# STY46 – Serine/threonine-protein kinase STY46, Arabidopsis thaliana

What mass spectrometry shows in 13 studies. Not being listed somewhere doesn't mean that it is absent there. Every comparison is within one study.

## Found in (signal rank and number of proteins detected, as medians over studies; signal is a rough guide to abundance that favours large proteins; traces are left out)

  root | #1500 of 5700 (4 studies, 1100 to 2600)
  shoot | #1600 of 6100 (2 studies, 1200 to 2100)
  seedling | #2900 of 6100 (5 studies, 940 to 3300)

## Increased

  carbon starvation vs control with carbon [Arabidopsis thaliana Col-0 plants]: 1.6x (n=4)
  carbon starvation vs control with carbon, in atg5 knockout [Arabidopsis thaliana plants]: 2.3x (n=4)
  carbon starvation vs control with carbon, in atg7 knockout [Arabidopsis thaliana plants]: 2x (n=4)
  carbon starvation vs control with carbon, in atg8 nine-gene mutant [Arabidopsis thaliana plants]: 1.9x (n=4)

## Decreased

  imbibed (48 h) vs after-ripened seeds, monosomal fraction [seeds of Arabidopsis thaliana accession Cvi-0]: 2.4x (n=3)
  nitrogen starvation vs control with nitrogen [Arabidopsis thaliana Col-0 plants]: 9.4x (n=4)
  nitrogen starvation vs control with nitrogen, in atg5 knockout [Arabidopsis thaliana plants]: 13x (n=4)
  nitrogen starvation vs control with nitrogen, in atg8 nine-gene mutant [Arabidopsis thaliana plants]: quantified only in atg8 control (n=4)

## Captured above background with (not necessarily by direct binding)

  CASP1-TurboID vs plasma membrane TurboID (SYP122) [streptavidin pull-downs from roots of Arabidopsis thaliana seedlings fed biotin]: 4.8x (n=3)

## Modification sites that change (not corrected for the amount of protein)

  S165 phosphorylation (F4JTP5): phosphate vs phosphate-starved [Arabidopsis thaliana suspension cell cultures]: 10x higher (n=4)